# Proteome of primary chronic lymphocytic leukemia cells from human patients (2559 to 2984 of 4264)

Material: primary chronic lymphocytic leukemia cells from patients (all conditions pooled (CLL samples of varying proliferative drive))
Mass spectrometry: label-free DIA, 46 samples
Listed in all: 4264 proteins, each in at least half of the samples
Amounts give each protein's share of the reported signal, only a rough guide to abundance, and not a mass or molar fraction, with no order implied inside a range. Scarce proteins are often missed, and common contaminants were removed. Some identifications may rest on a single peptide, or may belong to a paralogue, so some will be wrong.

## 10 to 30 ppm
{"gene": "AASDHPPT", "name": "L-aminoadipate-semialdehyde dehydrogenase-phosphopantetheinyl transferase"}
{"gene": "ABAT", "name": "4-aminobutyrate aminotransferase, mitochondrial"}
{"gene": "ABCF2", "name": "ATP-binding cassette sub-family F member 2"}
{"gene": "ABHD11", "name": "sn-1-specific diacylglycerol lipase ABHD11"}
{"gene": "ABR", "name": "Active breakpoint cluster region-related protein"}
{"gene": "ACAA1", "name": "3-ketoacyl-CoA thiolase, peroxisomal"}
{"gene": "ACOT8", "name": "Acyl-coenzyme A thioesterase 8"}
{"gene": "ACSL4", "name": "Long-chain-fatty-acid--CoA ligase 4"}
{"gene": "ACSL5", "name": "Long-chain-fatty-acid--CoA ligase 5"}
{"gene": "ACSS1", "name": "Acetyl-coenzyme A synthetase 2-like, mitochondrial"}
{"gene": "ACYP2", "name": "Acylphosphatase-2"}
{"gene": "ADA2", "name": "Adenosine deaminase 2"}
{"gene": "AP2A2", "name": "AP-2 complex subunit alpha-2"}
{"gene": "AP3M1", "name": "AP-3 complex subunit mu-1"}
{"gene": "APOBEC3F", "name": "DNA dC->dU-editing enzyme APOBEC-3F"}
{"gene": "ARFGEF1", "name": "Brefeldin A-inhibited guanine nucleotide-exchange protein 1"}
{"gene": "ARMC10", "name": "Armadillo repeat-containing protein 10"}
{"gene": "ARMC8", "name": "Armadillo repeat-containing protein 8"}
{"gene": "ARPC1A", "name": "Actin-related protein 2/3 complex subunit 1A"}
{"gene": "ARRB2", "name": "Beta-arrestin-2"}
{"gene": "ASL", "name": "Argininosuccinate lyase"}
{"gene": "ASMTL", "name": "Probable bifunctional dTTP/UTP pyrophosphatase/methyltransferase protein"}
{"gene": "ASPSCR1", "name": "Tether containing UBX domain for GLUT4"}
{"gene": "ATAD1", "name": "Outer mitochondrial transmembrane helix translocase"}
{"gene": "ATP2B4", "name": "Plasma membrane calcium-transporting ATPase 4"}
{"gene": "ATP6V1F", "name": "V-type proton ATPase subunit F"}
{"gene": "ATP6V1H", "name": "V-type proton ATPase subunit H"}
{"gene": "BABAM1", "name": "BRISC and BRCA1-A complex member 1"}
{"gene": "BAG2", "name": "BAG family molecular chaperone regulator 2"}
{"gene": "BCAS2", "name": "Pre-mRNA-splicing factor SPF27"}
{"gene": "BCL2L13", "name": "Bcl-2-like protein 13"}
{"gene": "BDH2", "name": "Dehydrogenase/reductase SDR family member 6"}
{"gene": "BID", "name": "BH3-interacting domain death agonist"}
{"gene": "BLOC1S3", "name": "Biogenesis of lysosome-related organelles complex 1 subunit 3"}
{"gene": "BLOC1S4", "name": "Biogenesis of lysosome-related organelles complex 1 subunit 4"}
{"gene": "BOD1L1", "name": "Biorientation of chromosomes in cell division protein 1-like 1"}
{"gene": "BRD8", "name": "Bromodomain-containing protein 8"}
{"gene": "BTF3", "name": "Transcription factor BTF3"}
{"gene": "BZW2", "name": "eIF5-mimic protein 1"}
{"gene": "C16orf54", "name": "Transmembrane protein C16orf54"}
{"gene": "C8orf82", "name": "UPF0598 protein C8orf82"}
{"gene": "CARMIL2", "name": "Capping protein, Arp2/3 and myosin-I linker protein 2"}
{"gene": "CCDC90B", "name": "Coiled-coil domain-containing protein 90B, mitochondrial"}
{"gene": "CCM2", "name": "Cerebral cavernous malformations 2 protein"}
{"gene": "CD180", "name": "CD180 antigen"}
{"gene": "CD19", "name": "B-lymphocyte antigen CD19"}
{"gene": "CD72", "name": "B-cell differentiation antigen CD72"}
{"gene": "CD82", "name": "CD82 antigen"}
{"gene": "CD99", "name": "CD99 antigen"}
{"gene": "CDK7", "name": "Cyclin-dependent kinase 7"}
{"gene": "CDS2", "name": "Phosphatidate cytidylyltransferase 2"}
{"gene": "CENPB", "name": "Major centromere autoantigen B"}
{"gene": "CHMP2A", "name": "Charged multivesicular body protein 2a"}
{"gene": "CKAP5", "name": "Cytoskeleton-associated protein 5"}
{"gene": "CLIP1", "name": "CAP-Gly domain-containing linker protein 1"}
{"gene": "CLYBL", "name": "Citramalyl-CoA lyase, mitochondrial"}
{"gene": "COA3", "name": "Cytochrome c oxidase assembly factor 3 homolog, mitochondrial"}
{"gene": "COMMD5", "name": "COMM domain-containing protein 5"}
{"gene": "CRBN", "name": "Protein cereblon"}
{"gene": "CRNKL1", "name": "Crooked neck-like protein 1"}
{"gene": "CSNK1A1", "name": "Casein kinase I isoform alpha"}
{"gene": "CUL2", "name": "Cullin-2"}
{"gene": "CUL5", "name": "Cullin-5"}
{"gene": "CWC15", "name": "Spliceosome-associated protein CWC15 homolog"}
{"gene": "CXorf38", "name": "Uncharacterized protein CXorf38"}
{"gene": "CXXC1", "name": "CXXC-type zinc finger protein 1"}
{"gene": "CYB5R1", "name": "NADH-cytochrome b5 reductase 1"}
{"gene": "CYBA", "name": "Cytochrome b-245 light chain"}
{"gene": "CYTH1", "name": "Cytohesin-1"}
{"gene": "DBR1", "name": "Lariat debranching enzyme"}
{"gene": "DCAF7", "name": "DDB1- and CUL4-associated factor 7"}
{"gene": "DDB2", "name": "DNA damage-binding protein 2"}
{"gene": "DDX41", "name": "Probable ATP-dependent RNA helicase DDX41"}
{"gene": "DIMT1", "name": "Dimethyladenosine transferase"}
{"gene": "DIP2B", "name": "Disco-interacting protein 2 homolog B"}
{"gene": "DNAJB2", "name": "DnaJ homolog subfamily B member 2"}
{"gene": "DNAJB6", "name": "DnaJ homolog subfamily B member 6"}
{"gene": "DNAJC7", "name": "DnaJ homolog subfamily C member 7"}
{"gene": "DNTTIP1", "name": "Deoxynucleotidyltransferase terminal-interacting protein 1"}
{"gene": "DOK2", "name": "Docking protein 2"}
{"gene": "DPP9", "name": "Dipeptidyl peptidase 9"}
{"gene": "DRG2", "name": "Developmentally-regulated GTP-binding protein 2"}
{"gene": "DTX3L", "name": "E3 ubiquitin-protein ligase DTX3L"}
{"gene": "DUSP23", "name": "Dual specificity protein phosphatase 23"}
{"gene": "EEA1", "name": "Early endosome antigen 1"}
{"gene": "EHD4", "name": "EH domain-containing protein 4"}
{"gene": "EIF1AY", "name": "Eukaryotic translation initiation factor 1A, Y-chromosomal"}
{"gene": "EIF2A", "name": "Eukaryotic translation initiation factor 2A"}
{"gene": "EIF2B1", "name": "Translation initiation factor eIF2B subunit alpha"}
{"gene": "EIPR1", "name": "EARP and GARP complex-interacting protein 1"}
{"gene": "ELMO2", "name": "Engulfment and cell motility protein 2"}
{"gene": "ELOA", "name": "Elongin-A"}
{"gene": "EMC7", "name": "Endoplasmic reticulum membrane protein complex subunit 7"}
{"gene": "ENOPH1", "name": "Enolase-phosphatase E1"}
{"gene": "ENPP4", "name": "Bis(5'-adenosyl)-triphosphatase ENPP4"}
{"gene": "EP300", "name": "Histone acetyltransferase p300"}
{"gene": "EPS8L2", "name": "Epidermal growth factor receptor kinase substrate 8-like protein 2"}
{"gene": "ERAP2", "name": "Endoplasmic reticulum aminopeptidase 2"}
{"gene": "ETFDH", "name": "Electron transfer flavoprotein-ubiquinone oxidoreductase, mitochondrial"}
{"gene": "F11R", "name": "Junctional adhesion molecule A"}
{"gene": "FAHD2A", "name": "Oxaloacetate tautomerase FAHD2A, mitochondrial"}
{"gene": "FAM32A", "name": "Protein FAM32A"}
{"gene": "FAM50A", "name": "Protein FAM50A"}
{"gene": "FBP1", "name": "Fructose-1,6-bisphosphatase 1"}
{"gene": "FBXO22", "name": "F-box only protein 22"}
{"gene": "FCER1G", "name": "High affinity immunoglobulin epsilon receptor subunit gamma"}
{"gene": "FECH", "name": "Ferrochelatase, mitochondrial"}
{"gene": "FGB", "name": "Fibrinogen beta chain"}
{"gene": "FGD2", "name": "FYVE, RhoGEF and PH domain-containing protein 2"}
{"gene": "FGF2", "name": "Fibroblast growth factor 2"}
{"gene": "FN3KRP", "name": "Ketosamine-3-kinase"}
{"gene": "FNBP4", "name": "Formin-binding protein 4"}
{"gene": "FOXP1", "name": "Forkhead box protein P1"}
{"gene": "FYTTD1", "name": "UAP56-interacting factor"}
{"gene": "G3BP2", "name": "Ras GTPase-activating protein-binding protein 2"}
{"gene": "GAA", "name": "Lysosomal alpha-glucosidase"}
{"gene": "GAPVD1", "name": "GTPase-activating protein and VPS9 domain-containing protein 1"}
{"gene": "GGACT", "name": "Gamma-glutamylaminecyclotransferase"}
{"gene": "GGPS1", "name": "Geranylgeranyl pyrophosphate synthase"}
{"gene": "GIMAP1", "name": "GTPase IMAP family member 1"}
{"gene": "GMPPA", "name": "Mannose-1-phosphate guanylyltransferase regulatory subunit alpha"}
{"gene": "GNAO1", "name": "Guanine nucleotide-binding protein G(o) subunit alpha"}
{"gene": "GNL3", "name": "Guanine nucleotide-binding protein-like 3"}
{"gene": "GNS", "name": "N-acetylglucosamine-6-sulfatase"}
{"gene": "GOLGA3", "name": "Golgin subfamily A member 3"}
{"gene": "GPALPP1", "name": "GPALPP motifs-containing protein 1"}
{"gene": "GPD1L", "name": "Glycerol-3-phosphate dehydrogenase 1-like protein"}
{"gene": "GPR89A/GPR89B", "name": "Golgi pH regulator A"}
{"gene": "GRIPAP1", "name": "GRIP1-associated protein 1"}
{"gene": "GRPEL1", "name": "GrpE protein homolog 1, mitochondrial"}
{"gene": "GSK3A", "name": "Glycogen synthase kinase-3 alpha"}
{"gene": "GSTT1", "name": "Glutathione S-transferase theta-1"}
{"gene": "GSTZ1", "name": "Maleylacetoacetate isomerase"}
{"gene": "GYS1", "name": "Glycogen [starch] synthase, muscle"}
{"gene": "GZMK", "name": "Granzyme K"}
{"gene": "H1-7", "name": "Testis-specific H1 histone"}
{"gene": "HARS2", "name": "Histidine--tRNA ligase, mitochondrial"}
{"gene": "HEATR5B", "name": "HEAT repeat-containing protein 5B"}
{"gene": "HIKESHI", "name": "Protein Hikeshi"}
{"gene": "HIRIP3", "name": "HIRA-interacting protein 3"}
{"gene": "HTATIP2", "name": "Protein HTATIP2"}
{"gene": "ICAM2", "name": "Intercellular adhesion molecule 2"}
{"gene": "IGHG1", "name": "Immunoglobulin heavy constant gamma 1"}
{"gene": "INTS13", "name": "Integrator complex subunit 13"}
{"gene": "INTS9", "name": "Integrator complex subunit 9"}
{"gene": "ISY1", "name": "Pre-mRNA-splicing factor ISY1 homolog"}
{"gene": "ITSN2", "name": "Intersectin-2"}
{"gene": "KDM5A", "name": "Lysine-specific demethylase 5A"}
{"gene": "KLC1", "name": "Kinesin light chain 1"}
{"gene": "KLHL14", "name": "Kelch-like protein 14"}
{"gene": "KMO", "name": "Kynurenine 3-monooxygenase"}
{"gene": "KPNA1", "name": "Importin subunit alpha-5"}
{"gene": "KPNA3", "name": "Importin subunit alpha-4"}
{"gene": "LARP1", "name": "La-related protein 1"}
{"gene": "LAS1L", "name": "Ribosomal biogenesis protein LAS1L"}
{"gene": "LCP2", "name": "Lymphocyte cytosolic protein 2"}
{"gene": "LEMD3", "name": "Inner nuclear membrane protein Man1"}
{"gene": "LEO1", "name": "RNA polymerase-associated protein LEO1"}
{"gene": "LIMD1", "name": "LIM domain-containing protein 1"}
{"gene": "LNPK", "name": "Endoplasmic reticulum junction formation protein lunapark"}
{"gene": "LPCAT3", "name": "Lysophospholipid acyltransferase 5"}
{"gene": "LRCH3", "name": "DISP complex protein LRCH3"}
{"gene": "LRRC40", "name": "Leucine-rich repeat-containing protein 40"}
{"gene": "LTF", "name": "Lactotransferrin"}
{"gene": "LXN", "name": "Latexin"}
{"gene": "LYAR", "name": "Cell growth-regulating nucleolar protein"}
{"gene": "LYSMD2", "name": "LysM and putative peptidoglycan-binding domain-containing protein 2"}
{"gene": "MAGT1", "name": "Dolichyl-diphosphooligosaccharide--protein glycosyltransferase subunit MAGT1"}
{"gene": "MAPRE2", "name": "Microtubule-associated protein RP/EB family member 2"}
{"gene": "MCM3AP", "name": "Germinal-center associated nuclear protein"}
{"gene": "MCM7", "name": "DNA replication licensing factor MCM7"}
{"gene": "MCU", "name": "Calcium uniporter protein, mitochondrial"}
{"gene": "MECR", "name": "Enoyl-[acyl-carrier-protein] reductase, mitochondrial"}
{"gene": "MED25", "name": "Mediator of RNA polymerase II transcription subunit 25"}
{"gene": "METAP2", "name": "Methionine aminopeptidase 2"}
{"gene": "METTL1", "name": "tRNA (guanine-N(7)-)-methyltransferase"}
{"gene": "METTL26", "name": "Methyltransferase-like 26"}
{"gene": "MFAP1", "name": "Microfibrillar-associated protein 1"}
{"gene": "MFN2", "name": "Mitofusin-2"}
{"gene": "MIER1", "name": "Mesoderm induction early response protein 1"}
{"gene": "MMAB", "name": "Corrinoid adenosyltransferase MMAB"}
{"gene": "MOB3A", "name": "MOB kinase activator 3A"}
{"gene": "MORF4L1", "name": "Mortality factor 4-like protein 1"}
{"gene": "MRPL18", "name": "Large ribosomal subunit protein uL18m"}
{"gene": "MRPL23", "name": "Large ribosomal subunit protein uL23m"}
{"gene": "MRPL39", "name": "Large ribosomal subunit protein mL39"}
{"gene": "MRPL49", "name": "Large ribosomal subunit protein mL49"}
{"gene": "MRPL53", "name": "Large ribosomal subunit protein mL53"}
{"gene": "MRPL55", "name": "Large ribosomal subunit protein mL55"}
{"gene": "MRPL9", "name": "Large ribosomal subunit protein bL9m"}
{"gene": "MRPS16", "name": "Small ribosomal subunit protein bS16m"}
{"gene": "MRPS23", "name": "Small ribosomal subunit protein mS23"}
{"gene": "MRRF", "name": "Ribosome-recycling factor, mitochondrial"}
{"gene": "MTCH1", "name": "Mitochondrial carrier homolog 1"}
{"gene": "MTSS1", "name": "Protein MTSS 1"}
{"gene": "MVD", "name": "Diphosphomevalonate decarboxylase"}
{"gene": "MYO1E", "name": "Unconventional myosin-Ie"}
{"gene": "NAA10", "name": "N-alpha-acetyltransferase 10"}
{"gene": "NAA50", "name": "N-alpha-acetyltransferase 50"}
{"gene": "NAAA", "name": "N-acylethanolamine-hydrolyzing acid amidase"}
{"gene": "NACC1", "name": "Nucleus accumbens-associated protein 1"}
{"gene": "NADK", "name": "NAD kinase"}
{"gene": "NADK2", "name": "NAD kinase 2, mitochondrial"}
{"gene": "NAPG", "name": "Gamma-soluble NSF attachment protein"}
{"gene": "NCEH1", "name": "Neutral cholesterol ester hydrolase 1"}
{"gene": "NCF4", "name": "Neutrophil cytosol factor 4"}
{"gene": "NCOR1", "name": "Nuclear receptor corepressor 1"}
{"gene": "NDUFA6", "name": "NADH dehydrogenase [ubiquinone] 1 alpha subcomplex subunit 6"}
{"gene": "NHEJ1", "name": "Non-homologous end-joining factor 1"}
{"gene": "NIFK", "name": "MKI67 FHA domain-interacting nucleolar phosphoprotein"}
{"gene": "NIP7", "name": "60S ribosome subunit biogenesis protein NIP7 homolog"}
{"gene": "NIPBL", "name": "Nipped-B-like protein"}
{"gene": "NMI", "name": "N-myc-interactor"}
{"gene": "NRBP1", "name": "Nuclear receptor-binding protein"}
{"gene": "NSUN4", "name": "5-cytosine rRNA methyltransferase NSUN4"}
{"gene": "NT5C3A", "name": "Cytosolic 5'-nucleotidase 3A"}
{"gene": "NUDCD1", "name": "NudC domain-containing protein 1"}
{"gene": "NUMB", "name": "Protein numb homolog"}
{"gene": "NUP43", "name": "Nucleoporin Nup43"}
{"gene": "NUP58", "name": "Nucleoporin p58/p45"}
{"gene": "OARD1", "name": "ADP-ribose glycohydrolase OARD1"}
{"gene": "OAS3", "name": "2'-5'-oligoadenylate synthase 3"}
{"gene": "OSBPL10", "name": "Oxysterol-binding protein-related protein 10"}
{"gene": "OSBPL8", "name": "Oxysterol-binding protein-related protein 8"}
{"gene": "PAAF1", "name": "Proteasomal ATPase-associated factor 1"}
{"gene": "PAK1", "name": "Serine/threonine-protein kinase PAK 1"}
{"gene": "PARN", "name": "Poly(A)-specific ribonuclease PARN"}
{"gene": "PBXIP1", "name": "Pre-B-cell leukemia transcription factor-interacting protein 1"}
{"gene": "PCCA", "name": "Propionyl-CoA carboxylase alpha chain, mitochondrial"}
{"gene": "PCCB", "name": "Propionyl-CoA carboxylase beta chain, mitochondrial"}
{"gene": "PCF11", "name": "Pre-mRNA cleavage complex 2 protein Pcf11"}
{"gene": "PCID2", "name": "PCI domain-containing protein 2"}
{"gene": "PDCD11", "name": "Protein RRP5 homolog"}
{"gene": "PDXK", "name": "Pyridoxal kinase"}
{"gene": "PES1", "name": "Pescadillo homolog"}
{"gene": "PF4V1", "name": "Platelet factor 4 variant"}
{"gene": "PGRMC1", "name": "Membrane-associated progesterone receptor component 1"}
{"gene": "PHF23", "name": "PHD finger protein 23"}
{"gene": "PHF3", "name": "PHD finger protein 3"}
{"gene": "PIH1D1", "name": "PIH1 domain-containing protein 1"}
{"gene": "PIK3C3", "name": "Phosphatidylinositol 3-kinase catalytic subunit type 3"}
{"gene": "PIK3CD", "name": "Phosphatidylinositol 4,5-bisphosphate 3-kinase catalytic subunit delta isoform"}
{"gene": "PIK3R4", "name": "Phosphoinositide 3-kinase regulatory subunit 4"}
{"gene": "PITHD1", "name": "PITH domain-containing protein 1"}
{"gene": "PLCL2", "name": "Inactive phospholipase C-like protein 2"}
{"gene": "PLEKHO2", "name": "Pleckstrin homology domain-containing family O member 2"}
{"gene": "PLRG1", "name": "Pleiotropic regulator 1"}
{"gene": "PMF1", "name": "Polyamine-modulated factor 1"}
{"gene": "PMVK", "name": "Phosphomevalonate kinase"}
{"gene": "PNKD", "name": "Probable thioesterase PNKD"}
{"gene": "POGLUT1", "name": "Protein O-glucosyltransferase 1"}
{"gene": "POGZ", "name": "Pogo transposable element with ZNF domain"}
{"gene": "POLB", "name": "DNA polymerase beta"}
{"gene": "POLR1G", "name": "DNA-directed RNA polymerase I subunit RPA34"}
{"gene": "POU2AF1", "name": "POU domain class 2-associating factor 1"}
{"gene": "PPAT", "name": "Amidophosphoribosyltransferase"}
{"gene": "PPID", "name": "Peptidyl-prolyl cis-trans isomerase D"}
{"gene": "PPM1A", "name": "Protein phosphatase 1A"}
{"gene": "PPM1F", "name": "Protein phosphatase 1F"}
{"gene": "PPM1K", "name": "Protein phosphatase Mn(2+)-dependent 1K"}
{"gene": "PPME1", "name": "Protein phosphatase methylesterase 1"}
{"gene": "PPOX", "name": "Protoporphyrinogen oxidase"}
{"gene": "PPT1", "name": "Palmitoyl-protein thioesterase 1"}
{"gene": "PPTC7", "name": "Protein phosphatase PTC7 homolog"}
{"gene": "PRCC", "name": "Proline-rich protein PRCC"}
{"gene": "PREX1", "name": "Phosphatidylinositol 3,4,5-trisphosphate-dependent Rac exchanger 1 protein"}
{"gene": "PRP4K", "name": "Serine/threonine-protein kinase PRP4 homolog"}
{"gene": "PRPSAP1", "name": "Phosphoribosyl pyrophosphate synthase-associated protein 1"}
{"gene": "PRUNE1", "name": "Exopolyphosphatase PRUNE1"}
{"gene": "PSME3", "name": "Proteasome activator complex subunit 3"}
{"gene": "PSME3IP1", "name": "PSME3-interacting protein"}
{"gene": "PTCD3", "name": "Small ribosomal subunit protein mS39"}
{"gene": "PTDSS1", "name": "Phosphatidylserine synthase 1"}
{"gene": "PTGR3", "name": "Prostaglandin reductase 3"}
{"gene": "PURB", "name": "Transcriptional regulator protein Pur-beta"}
{"gene": "PWP1", "name": "Periodic tryptophan protein 1 homolog"}
{"gene": "PWP2", "name": "Periodic tryptophan protein 2 homolog"}
{"gene": "RAB24", "name": "Ras-related protein Rab-24"}
{"gene": "RAB2B", "name": "Ras-related protein Rab-2B"}
{"gene": "RABEP1", "name": "Rab GTPase-binding effector protein 1"}
{"gene": "RABL6", "name": "Rab-like protein 6"}
{"gene": "RALA", "name": "Ras-related protein Ral-A"}
{"gene": "RAMAC", "name": "RNA guanine-N7 methyltransferase activating subunit"}
{"gene": "RAP2C", "name": "Ras-related protein Rap-2c"}
{"gene": "RASSF5", "name": "Ras association domain-containing protein 5"}
{"gene": "RBM27", "name": "RNA-binding protein 27"}
{"gene": "RBM33", "name": "RNA-binding protein 33"}
{"gene": "RBM6", "name": "RNA-binding protein 6"}
{"gene": "RCL1", "name": "RNA 3'-terminal phosphate cyclase-like protein"}
{"gene": "RDH11", "name": "Retinol dehydrogenase 11"}
{"gene": "RFC1", "name": "Replication factor C subunit 1"}
{"gene": "RFX1", "name": "MHC class II regulatory factor RFX1"}
{"gene": "RFX5", "name": "DNA-binding protein RFX5"}
{"gene": "RHOH", "name": "Rho-related GTP-binding protein RhoH"}
{"gene": "RHOT1", "name": "Mitochondrial Rho GTPase 1"}
{"gene": "RHOT2", "name": "Mitochondrial Rho GTPase 2"}
{"gene": "RIN3", "name": "Ras and Rab interactor 3"}
{"gene": "RMDN3", "name": "Regulator of microtubule dynamics protein 3"}
{"gene": "RNF114", "name": "E3 ubiquitin-protein ligase RNF114"}
{"gene": "RNF2", "name": "E3 ubiquitin-protein ligase RING2"}
{"gene": "RNF40", "name": "E3 ubiquitin-protein ligase BRE1B"}
{"gene": "RP2", "name": "Protein XRP2"}
{"gene": "RPUSD2", "name": "Pseudouridylate synthase RPUSD2"}
{"gene": "RRP1", "name": "Ribosomal RNA processing protein 1 homolog A"}
{"gene": "RRP1B", "name": "Ribosomal RNA processing protein 1 homolog B"}
{"gene": "RRP7A", "name": "Ribosomal RNA-processing protein 7 homolog A"}
{"gene": "RRP8", "name": "Ribosomal RNA-processing protein 8"}
{"gene": "RRS1", "name": "Ribosome biogenesis regulatory protein homolog"}
{"gene": "RTF2", "name": "Replication termination factor 2"}
{"gene": "RTN4IP1", "name": "NAD(P)H oxidoreductase RTN4IP1, mitochondrial"}
{"gene": "RUNX1", "name": "Runt-related transcription factor 1"}
{"gene": "RUNX3", "name": "Runt-related transcription factor 3"}
{"gene": "RUSF1", "name": "RUS family member 1"}
{"gene": "RWDD1", "name": "RWD domain-containing protein 1"}
{"gene": "SAMD9", "name": "Sterile alpha motif domain-containing protein 9"}
{"gene": "SAP130", "name": "Histone deacetylase complex subunit SAP130"}
{"gene": "SCAMP2", "name": "Secretory carrier-associated membrane protein 2"}
{"gene": "SDR39U1", "name": "Epimerase family protein SDR39U1"}
{"gene": "SEC24B", "name": "Protein transport protein Sec24B"}
{"gene": "SELENOF", "name": "Selenoprotein F"}
{"gene": "SELENOT", "name": "Thioredoxin reductase-like selenoprotein T"}
{"gene": "SENP3", "name": "Sentrin-specific protease 3"}
{"gene": "SFT2D2", "name": "Vesicle transport protein SFT2B"}
{"gene": "SGPL1", "name": "Sphingosine-1-phosphate lyase 1"}
{"gene": "SGPP1", "name": "Sphingosine-1-phosphate phosphatase 1"}
{"gene": "SGTB", "name": "Small glutamine-rich tetratricopeptide repeat-containing protein beta"}
{"gene": "SHFL", "name": "Shiftless antiviral inhibitor of ribosomal frameshifting protein"}
{"gene": "SKIC3", "name": "Superkiller complex protein 3"}
{"gene": "SLAIN2", "name": "SLAIN motif-containing protein 2"}
{"gene": "SLC25A22", "name": "Mitochondrial glutamate carrier 1"}
{"gene": "SLC25A4", "name": "ADP/ATP translocase 1"}
{"gene": "SLC2A1", "name": "Solute carrier family 2, facilitated glucose transporter member 1"}
{"gene": "SLC30A9", "name": "Proton-coupled zinc antiporter SLC30A9, mitochondrial"}
{"gene": "SLFN5", "name": "Schlafen family member 5"}
{"gene": "SLIRP", "name": "SRA stem-loop-interacting RNA-binding protein, mitochondrial"}
{"gene": "SMARCD1", "name": "SWI/SNF-related matrix-associated actin-dependent regulator of chromatin subfamily D member 1"}
{"gene": "SMC5", "name": "Structural maintenance of chromosomes protein 5"}
{"gene": "SMC6", "name": "Structural maintenance of chromosomes protein 6"}
{"gene": "SNF8", "name": "Vacuolar-sorting protein SNF8"}
{"gene": "SNW1", "name": "SNW domain-containing protein 1"}
{"gene": "SP140", "name": "Nuclear body protein SP140"}
{"gene": "SP2", "name": "Transcription factor Sp2"}
{"gene": "SRP19", "name": "Signal recognition particle 19 kDa protein"}
{"gene": "SRPK2", "name": "SRSF protein kinase 2"}
{"gene": "SS18", "name": "Protein SSXT"}
{"gene": "STAG1", "name": "Cohesin subunit SA-1"}
{"gene": "STAT2", "name": "Signal transducer and activator of transcription 2"}
{"gene": "STAT5B", "name": "Signal transducer and activator of transcription 5B"}
{"gene": "STRN3", "name": "Striatin-3"}
{"gene": "STRN4", "name": "Striatin-4"}
{"gene": "STX4", "name": "Syntaxin-4"}
{"gene": "STX8", "name": "Syntaxin-8"}
{"gene": "SYNE2", "name": "Nesprin-2"}
{"gene": "SYNRG", "name": "Synergin gamma"}
{"gene": "SYTL1", "name": "Synaptotagmin-like protein 1"}
{"gene": "TANK", "name": "TRAF family member-associated NF-kappa-B activator"}
{"gene": "TARS2", "name": "Threonine--tRNA ligase, mitochondrial"}
{"gene": "TBC1D9B", "name": "TBC1 domain family member 9B"}
{"gene": "TBP", "name": "TATA-box-binding protein"}
{"gene": "THAP11", "name": "THAP domain-containing protein 11"}
{"gene": "THOC5", "name": "THO complex subunit 5"}
{"gene": "TIMM23/TIMM23B", "name": "Mitochondrial import inner membrane translocase subunit Tim23"}
{"gene": "TLE3", "name": "Transducin-like enhancer protein 3"}
{"gene": "TLE5", "name": "TLE family member 5"}
{"gene": "TM9SF4", "name": "Transmembrane 9 superfamily member 4"}
{"gene": "TMED7", "name": "Transmembrane emp24 domain-containing protein 7"}
{"gene": "TMEM126A", "name": "Transmembrane protein 126A"}
{"gene": "TNPO3", "name": "Transportin-3"}
{"gene": "TOM1", "name": "Target of Myb1 membrane trafficking protein"}
{"gene": "TOMM34", "name": "Mitochondrial import receptor subunit TOM34"}
{"gene": "TOR4A", "name": "Torsin-4A"}
{"gene": "TP53I3", "name": "Quinone oxidoreductase PIG3"}
{"gene": "TRADD", "name": "Tumor necrosis factor receptor type 1-associated DEATH domain protein"}
{"gene": "TREX1", "name": "Three-prime repair exonuclease 1"}
{"gene": "TRMT10C", "name": "tRNA methyltransferase 10 homolog C"}
{"gene": "TRRAP", "name": "Transformation/transcription domain-associated protein"}
{"gene": "TSR1", "name": "Pre-rRNA-processing protein TSR1 homolog"}
{"gene": "UBE2H", "name": "Ubiquitin-conjugating enzyme E2 H"}
{"gene": "UBE2O", "name": "(E3-independent) E2 ubiquitin-conjugating enzyme"}
{"gene": "UBFD1", "name": "Ubiquitin domain-containing protein UBFD1"}
{"gene": "UBL4A", "name": "Ubiquitin-like protein 4A"}
{"gene": "UBXN4", "name": "UBX domain-containing protein 4"}
{"gene": "UBXN6", "name": "UBX domain-containing protein 6"}
{"gene": "UCHL1", "name": "Ubiquitin carboxyl-terminal hydrolase isozyme L1"}
{"gene": "UGDH", "name": "UDP-glucose 6-dehydrogenase"}
{"gene": "UNC13D", "name": "Protein unc-13 homolog D"}
{"gene": "UNC93B1", "name": "Protein unc-93 homolog B1"}
{"gene": "UROD", "name": "Uroporphyrinogen decarboxylase"}
{"gene": "USF1", "name": "Upstream stimulatory factor 1"}
{"gene": "USP10", "name": "Ubiquitin carboxyl-terminal hydrolase 10"}
{"gene": "USP15", "name": "Ubiquitin carboxyl-terminal hydrolase 15"}
{"gene": "USP24", "name": "Ubiquitin carboxyl-terminal hydrolase 24"}
{"gene": "USP8", "name": "Ubiquitin carboxyl-terminal hydrolase 8"}
{"gene": "UTP18", "name": "U3 small nucleolar RNA-associated protein 18 homolog"}
{"gene": "UTP4", "name": "U3 small nucleolar RNA-associated protein 4 homolog"}
{"gene": "VKORC1L1", "name": "Vitamin K epoxide reductase complex subunit 1-like protein 1"}
{"gene": "VPS25", "name": "Vacuolar protein-sorting-associated protein 25"}
{"gene": "VPS36", "name": "Vacuolar protein-sorting-associated protein 36"}
{"gene": "VPS39", "name": "Vam6/Vps39-like protein"}
{"gene": "WAPL", "name": "Wings apart-like protein homolog"}
{"gene": "WARS2", "name": "Tryptophan--tRNA ligase, mitochondrial"}
{"gene": "WASH3P/WASH2P", "name": "Putative WAS protein family homolog 3"}
{"gene": "WASHC2A", "name": "WASH complex subunit 2A"}
{"gene": "WASHC4", "name": "WASH complex subunit 4"}
{"gene": "WASHC5", "name": "WASH complex subunit 5"}
{"gene": "WDR12", "name": "Ribosome biogenesis protein WDR12"}
{"gene": "WDR3", "name": "WD repeat-containing protein 3"}
{"gene": "WDR36", "name": "WD repeat-containing protein 36"}
{"gene": "WDR37", "name": "WD repeat-containing protein 37"}
{"gene": "WDR44", "name": "WD repeat-containing protein 44"}
{"gene": "WDR74", "name": "WD repeat-containing protein 74"}
{"gene": "WIPI2", "name": "WD repeat domain phosphoinositide-interacting protein 2"}
{"gene": "WNK1", "name": "Serine/threonine-protein kinase WNK1"}
{"gene": "WRNIP1", "name": "ATPase WRNIP1"}
{"gene": "XPC", "name": "DNA repair protein complementing XP-C cells"}
{"gene": "XPO4", "name": "Exportin-4"}
{"gene": "XPO5", "name": "Exportin-5"}
{"gene": "XRCC4", "name": "DNA repair protein XRCC4"}
{"gene": "Y-FGCZCont00359", "name": ""}
{"gene": "YARS2", "name": "Tyrosine--tRNA ligase, mitochondrial"}
{"gene": "YY1", "name": "Transcriptional repressor protein YY1"}
{"gene": "ZC3H11A", "name": "Zinc finger CCCH domain-containing protein 11A"}
{"gene": "ZC3H18", "name": "Zinc finger CCCH domain-containing protein 18"}
{"gene": "ZCCHC10", "name": "Zinc finger CCHC domain-containing protein 10"}
{"gene": "ZFPL1", "name": "Zinc finger protein-like 1"}
{"gene": "ZNF830", "name": "Zinc finger protein 830"}